Caenorhabditis elegans cct-8 (T-complex protein 1 subunit theta)

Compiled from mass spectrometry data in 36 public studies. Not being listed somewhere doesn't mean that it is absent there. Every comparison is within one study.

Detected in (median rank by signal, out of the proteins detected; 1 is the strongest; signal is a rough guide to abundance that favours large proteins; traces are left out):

- embryo: no. 97 of 1900 (1 study)
- whole animal: no. 150 of 4300 (5 studies, 88 to 370)
- young adult: no. 130 of 3000 (4 studies, 28 to 230)
- gonad: no. 180 of 2500 (1 study)
- L4 larva: no. 230 of 3800 (2 studies, 200 to 250)
- larva: no. 240 of 3300 (1 study)
- whole body: no. 300 of 4700 (11 studies, middle half 210 to 340)
- whole organism: no. 320 of 4100 (6 studies, 160 to 510)
- dauer larva: no. 280 of 3100 (1 study)
- germline: no. 140 of 720 (1 study)
- adult worm: no. 260 of 2100 (1 study)
- gravid adult: no. 340 of 3400 (1 study)
- whole worm: no. 230 of 1400 (1 study)
- whole body (Caenorhabditis elegans with Salmonella enterica): no. 170 of 320 (1 study)
- intestine: no. 510 of 2100 (1 study)

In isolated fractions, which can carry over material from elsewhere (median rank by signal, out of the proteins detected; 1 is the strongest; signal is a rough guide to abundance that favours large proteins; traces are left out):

- whole animal, insoluble fraction: no. 190 of 3900 (1 study)
- whole-animal lysate, insoluble fraction: no. 170 of 2700 (1 study)
- L4 larva, mitochondria: no. 320 of 5900 (1 study)
- whole-animal lysate, soluble fraction: no. 280 of 4000 (1 study)
- whole animal, polysomes: no. 270 of 2900 (1 study)

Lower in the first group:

- single whole adult Caenorhabditis elegans worms | adult day 10 vs adult day 1 | 1.7x (n=10)
- single whole adult Caenorhabditis elegans worms | adult day 5 vs adult day 1 | 1.9x (n=11)
- whole adult Caenorhabditis elegans worms fed E. coli HT115 | adult day 12 vs adult day 2, both control RNAi | 1.7x (n=5)

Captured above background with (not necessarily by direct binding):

- immunoprecipitates from wild-type Caenorhabditis elegans at day 5 of adulthood | anti-Lys48-linked polyubiquitin IP vs anti-FLAG control IP | 5.5x (n=3)

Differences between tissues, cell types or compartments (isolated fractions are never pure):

- Caenorhabditis elegans | gonad vs intestine, single-worm tissue | 3.2x higher (n=6)
- Caenorhabditis elegans | gonad vs intestine, tissue pooled from five worms | 2.8x higher (n=4)
- Caenorhabditis elegans | gonad vs intestine | 3.6x higher (n=3)